Man1a1 alpha-1,2-Mannosidase in Rattus norvegicus

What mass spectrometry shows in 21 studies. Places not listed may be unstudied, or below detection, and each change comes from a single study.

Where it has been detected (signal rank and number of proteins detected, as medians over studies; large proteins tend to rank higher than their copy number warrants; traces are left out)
• cerebrospinal fluid: no. 190 of 730 (2 studies, 95 to 290)
• intestinal fluid: no. 240 of 480 (1 study)
• R28 cells: no. 880 of 4200 (1 study)
• submandibular gland: no. 1100 of 4700 (1 study)
• liver: no. 2000 of 4100 (5 studies, 1700 to 2300)
• astrocytes: no. 2000 of 3700 (1 study)
• heart: no. 3200 of 6500 (2 studies, 3000 to 3300)
• prostate: no. 2500 of 3900 (1 study)
• bone marrow mesenchymal stromal cells: no. 3600 of 7300 (1 study)
• kidney: no. 3700 of 7600 (2 studies, 3300 to 4200)
• glomerulus: no. 3400 of 6200 (1 study)
• kidney tubules: no. 3700 of 5900 (1 study)
• primitive heart tube: no. 4900 of 7100 (1 study)
• INS-1E cells: no. 7000 of 10000 (1 study)

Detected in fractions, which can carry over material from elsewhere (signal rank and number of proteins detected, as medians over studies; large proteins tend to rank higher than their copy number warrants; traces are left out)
• liver, microsomes: no. 420 of 5400 (1 study)

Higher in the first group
• 3 h after oleic acid vs before treatment [lung tissue of rats]: 1.6x (n=3)

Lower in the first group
• angiotumoroid (tumor cells plus microvascular fragments) vs microvascular fragment spheroid [angiotumoroids of primary rat breast tumor cells co-cultured with adipose-derived microvascular fragments in low-attachment culture vs spheroids of rat adipose-derived microvascular fragments grown in low-attachment culture]: quantified only in MVF spheroid (n=4)